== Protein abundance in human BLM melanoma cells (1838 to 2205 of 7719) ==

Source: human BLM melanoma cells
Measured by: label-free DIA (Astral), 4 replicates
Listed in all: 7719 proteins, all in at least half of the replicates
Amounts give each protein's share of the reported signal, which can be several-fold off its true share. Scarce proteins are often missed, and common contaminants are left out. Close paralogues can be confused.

rank,gene,abundance (ppm),detected in
1838,CDK11A/CDK11B,75,4/4
1839,CBX1,75,4/4
1840,VPS16,75,4/4
1841,LARP4,74,4/4
1842,FXR2,74,4/4
1843,RFC5,74,4/4
1844,MAP7D1,74,4/4
1845,GEMIN4,74,4/4
1846,HGS,74,4/4
1847,PHF6,74,4/4
1848,IDI1,74,4/4
1849,NASP,74,4/4
1850,DBI,74,4/4
1851,SDAD1,74,4/4
1852,MSRA,74,4/4
1853,SZRD1,74,4/4
1854,PARP4,74,4/4
1855,UTP4,73,4/4
1856,PRNP,73,4/4
1857,CTNNBL1,73,4/4
1858,YIF1B,73,3/4
1859,PLCB3,73,4/4
1860,NUP214,73,4/4
1861,NOL11,73,4/4
1862,RBM28,73,4/4
1863,POLR1G,73,4/4
1864,AP1S1,73,4/4
1865,AQR,73,4/4
1866,DUSP12,73,4/4
1867,TP53RK,73,4/4
1868,ARL6IP5,73,4/4
1869,RAD50,72,4/4
1870,NCDN,72,4/4
1871,NSUN5,72,4/4
1872,ITGB5,72,4/4
1873,UBASH3B,72,4/4
1874,DDX10,72,4/4
1875,MRPL41,72,4/4
1876,KPNA1,72,4/4
1877,SLC4A7,72,4/4
1878,CD81,72,4/4
1879,GTF2F1,72,4/4
1880,MRPL21,72,4/4
1881,PDLIM4,72,4/4
1882,HEXIM1,72,4/4
1883,CRTAP,72,4/4
1884,PGM2,71,4/4
1885,FGF2,71,4/4
1886,NDUFB10,71,4/4
1887,MPST,71,4/4
1888,EIF2B5,71,4/4
1889,NOP10,71,4/4
1890,GPHN,71,4/4
1891,NDUFA9,71,4/4
1892,CLPB,71,4/4
1893,ECPAS,71,4/4
1894,WNK1,71,4/4
1895,COX7A2,71,4/4
1896,PTCD3,71,4/4
1897,MOGS,71,4/4
1898,CDC34,71,4/4
1899,TUBB2A/TUBB2B,71,4/4
1900,HBS1L,71,4/4
1901,FTO,71,4/4
1902,PPP2R1B,71,4/4
1903,DHRS4,71,4/4
1904,EEA1,71,4/4
1905,SON,71,4/4
1906,LARP4B,71,4/4
1907,ATP6V1D,71,4/4
1908,SLC25A22,71,4/4
1909,DECR1,71,4/4
1910,MRPL44,71,4/4
1911,PSMD10,71,4/4
1912,TM9SF2,70,4/4
1913,VPS26B,70,4/4
1914,SCFD1,70,4/4
1915,NDUFA7,70,4/4
1916,UNC45A,70,4/4
1917,SRI,70,4/4
1918,SLTM,70,4/4
1919,COX7A2L,70,4/4
1920,OSBP,70,4/4
1921,MRPL17,70,4/4
1922,BID,70,4/4
1923,PDE12,70,4/4
1924,ZC3H14,69,4/4
1925,USP47,69,4/4
1926,GTF3C4,69,4/4
1927,LMO7,69,4/4
1928,TRMT61A,69,4/4
1929,C1orf174,69,4/4
1930,FAM216A,69,4/4
1931,ADPRS,69,4/4
1932,PTRH2,69,4/4
1933,UBLCP1,69,4/4
1934,TIMM21,69,4/4
1935,ZW10,69,4/4
1936,KLC2,69,4/4
1937,SEH1L,69,4/4
1938,ANKFY1,69,4/4
1939,CRIM1,69,4/4
1940,KIF11,69,4/4
1941,NDUFA5,68,4/4
1942,NDUFB11,68,4/4
1943,POLR2B,68,4/4
1944,ALDH1B1,68,4/4
1945,NUDT1,68,4/4
1946,CACNA1E,68,4/4
1947,FAH,68,4/4
1948,KPNA6,68,4/4
1949,ADO,68,4/4
1950,NAE1,68,4/4
1951,SHC1,68,4/4
1952,GNPNAT1,68,4/4
1953,KRR1,68,4/4
1954,MRPL38,68,4/4
1955,UBR7,68,4/4
1956,EMC7,68,4/4
1957,XPNPEP1,68,4/4
1958,MRPL16,68,4/4
1959,IQGAP3,68,4/4
1960,ENSA,68,4/4
1961,WDR77,68,4/4
1962,SNRPF,68,4/4
1963,QRICH1,68,4/4
1964,IPO11,67,4/4
1965,PLD6,67,3/4
1966,IGF2R,67,4/4
1967,NDUFV3,67,4/4
1968,NOP14,67,4/4
1969,DNAJB12,67,4/4
1970,TMX2,67,4/4
1971,ATXN2,67,4/4
1972,TBC1D15,67,4/4
1973,GOLIM4,67,4/4
1974,L3HYPDH,67,4/4
1975,SIGMAR1,67,4/4
1976,HIBCH,67,4/4
1977,NDUFB3,66,4/4
1978,WDR3,66,4/4
1979,RAB1B/RAB1C,66,4/4
1980,COX6B1,66,4/4
1981,CUL4B,66,4/4
1982,PLOD2,66,4/4
1983,ADI1,66,4/4
1984,SNAP29,66,4/4
1985,DPM1,66,4/4
1986,GBE1,66,4/4
1987,PPP4C,66,4/4
1988,DIS3,66,4/4
1989,PCYT1A,66,4/4
1990,GCSH,66,4/4
1991,LAMTOR4,66,4/4
1992,RBBP6,66,4/4
1993,CDK2,66,4/4
1994,MRPS16,66,4/4
1995,LSM2,66,4/4
1996,THOP1,66,4/4
1997,NACA4P,66,4/4
1998,POLR2K,66,4/4
1999,MTHFD1L,65,4/4
2000,TBCE,65,4/4
2001,AP3D1,65,4/4
2002,CMBL,65,4/4
2003,IVD,65,4/4
2004,CNOT10,65,4/4
2005,HLA-A,65,4/4
2006,MRPL37,65,4/4
2007,RNF181,65,4/4
2008,TSNAX,65,4/4
2009,MRPL3,65,4/4
2010,EPS8,65,4/4
2011,LOXL2,65,4/4
2012,SLC39A9,65,4/4
2013,LACTB2,65,4/4
2014,NDC80,65,4/4
2015,SART1,65,4/4
2016,PFKL,65,4/4
2017,SPR,65,4/4
2018,SYNGR2,65,4/4
2019,SAFB2,65,4/4
2020,COA7,65,4/4
2021,NEXN,65,4/4
2022,DERA,64,4/4
2023,NXF1,64,4/4
2024,PYCR3,64,4/4
2025,DYNLT1,64,4/4
2026,PPAT,64,4/4
2027,PLD3,64,4/4
2028,IMPDH1,64,4/4
2029,MRPL49,64,4/4
2030,NUDCD3,64,4/4
2031,MTAP,64,4/4
2032,ZNRD2,64,4/4
2033,SRP19,64,4/4
2034,STK24,64,4/4
2035,ZNF326,64,4/4
2036,ATP1A2,64,2/4
2037,CRYZ,64,4/4
2038,NDUFA8,64,4/4
2039,ARHGEF28,64,4/4
2040,TLN2,64,4/4
2041,POR,64,4/4
2042,GSK3A,63,4/4
2043,POLR1C,63,4/4
2044,MRPS24,63,4/4
2045,MBD3,63,4/4
2046,SUPT6H,63,4/4
2047,ISOC1,63,4/4
2048,SMARCE1,63,4/4
2049,PTP4A2,63,4/4
2050,FKBP11,63,4/4
2051,POLR2C,63,4/4
2052,CPSF1,63,4/4
2053,LAMC1,63,4/4
2054,SDF2,63,4/4
2055,FAM3C,63,4/4
2056,CDC20,63,4/4
2057,DMAC2,63,4/4
2058,XRCC1,63,4/4
2059,COX20,63,4/4
2060,MRE11,63,4/4
2061,SUN2,63,4/4
2062,FADD,63,4/4
2063,MFF,63,4/4
2064,MFAP1,63,4/4
2065,STX12,63,4/4
2066,PRKCI,63,4/4
2067,OXA1L,63,4/4
2068,GMPPA,63,4/4
2069,RACGAP1,63,4/4
2070,OGDH,62,4/4
2071,NUMB,62,4/4
2072,TRA2A,62,4/4
2073,FAM120A,62,4/4
2074,CAST,62,4/4
2075,LSM7,62,4/4
2076,WDR74,62,4/4
2077,OGA,62,4/4
2078,DPH5,62,4/4
2079,MAIP1,62,4/4
2080,VPS25,62,4/4
2081,PITHD1,62,4/4
2082,MLEC,62,4/4
2083,CYB5B,62,4/4
2084,UBE2H,61,4/4
2085,OGT,61,4/4
2086,CRKL,61,4/4
2087,ZC3HAV1,61,4/4
2088,ATP5IF1,61,4/4
2089,RER1,61,4/4
2090,KIF2A,61,4/4
2091,NDUFAF4,61,4/4
2092,CRIPT,61,4/4
2093,CUL5,61,4/4
2094,SPATS2L,61,4/4
2095,QNG1,61,4/4
2096,AACS,61,4/4
2097,RPL26L1,61,4/4
2098,TUBG1/TUBG2,61,4/4
2099,CHMP2B,60,4/4
2100,URI1,60,4/4
2101,FKBP5,60,4/4
2102,SYAP1,60,4/4
2103,KIF4A,60,4/4
2104,CPSF2,60,4/4
2105,COPS7B,60,4/4
2106,NOL6,60,4/4
2107,TMEM214,60,4/4
2108,ARMC6,60,4/4
2109,MRM3,60,4/4
2110,NUP88,60,4/4
2111,RABGGTB,60,4/4
2112,RAB22A,60,4/4
2113,AKAP12,60,4/4
2114,DCUN1D1,60,4/4
2115,RAMAC/RAMACL,60,4/4
2116,BCAR3,60,4/4
2117,ERGIC1,60,4/4
2118,BAG3,60,4/4
2119,DRG2,60,4/4
2120,TM9SF3,60,4/4
2121,AKAP8,60,4/4
2122,NUP160,60,4/4
2123,BUD31,59,4/4
2124,INTS3,59,4/4
2125,TTI1,59,4/4
2126,DHX29,59,4/4
2127,PDP1,59,4/4
2128,ROCK2,59,4/4
2129,MTPAP,59,4/4
2130,GIGYF2,59,4/4
2131,NUP58,59,4/4
2132,SH3BGRL,59,4/4
2133,PHAX,59,4/4
2134,TTC4,59,4/4
2135,GFM2,59,4/4
2136,KDM1A,59,4/4
2137,MTX1,59,4/4
2138,MTOR,59,4/4
2139,MPDU1,59,4/4
2140,CDC45,59,4/4
2141,TERF2IP,59,4/4
2142,BUD23,59,4/4
2143,PLPBP,59,4/4
2144,MRPS18C,59,4/4
2145,NHERF1,59,4/4
2146,SPAG5,59,4/4
2147,NCALD/HPCAL1/HPCA,59,4/4
2148,SCO1,58,4/4
2149,NDUFS1,58,4/4
2150,ZNF787,58,4/4
2151,CTBP1,58,4/4
2152,DCTPP1,58,4/4
2153,PAIP1,58,4/4
2154,MRPL45,58,4/4
2155,IRF2BP1,58,4/4
2156,GNS,58,4/4
2157,PON2,58,4/4
2158,LUZP1,58,4/4
2159,MRRF,58,4/4
2160,IRF3,58,4/4
2161,HDGFL2,58,4/4
2162,NAA25,58,4/4
2163,CSK,58,4/4
2164,NUF2,58,4/4
2165,RANBP3,58,4/4
2166,SIN3A,58,4/4
2167,WASF2,58,4/4
2168,ERCC2,58,4/4
2169,NOL10,58,4/4
2170,NDUFB6,57,4/4
2171,PGLS,57,4/4
2172,ANXA4,57,4/4
2173,PAAF1,57,4/4
2174,LAMTOR3,57,4/4
2175,MRPL14,57,4/4
2176,REXO4,57,4/4
2177,ARPP19,57,4/4
2178,PSME3IP1,57,4/4
2179,PRRC2C,57,4/4
2180,SLC38A2,57,4/4
2181,TACO1,57,4/4
2182,CWC22,57,4/4
2183,MANF,57,4/4
2184,RPF1,57,4/4
2185,NUP188,57,4/4
2186,WDR36,57,4/4
2187,UHRF1,57,4/4
2188,MRPL18,57,4/4
2189,WAPL,57,4/4
2190,NUP85,57,4/4
2191,ARG2,57,4/4
2192,FCF1,57,4/4
2193,USP9X,57,4/4
2194,MALT1,56,4/4
2195,DST,56,4/4
2196,ORC6,56,4/4
2197,TBL2,56,4/4
2198,RRP1B,56,4/4
2199,PALS1,56,4/4
2200,DARS2,56,4/4
2201,TJP1,56,4/4
2202,PALLD,56,4/4
2203,TMED1,56,4/4
2204,UBE2T,56,4/4
2205,IMP4,56,4/4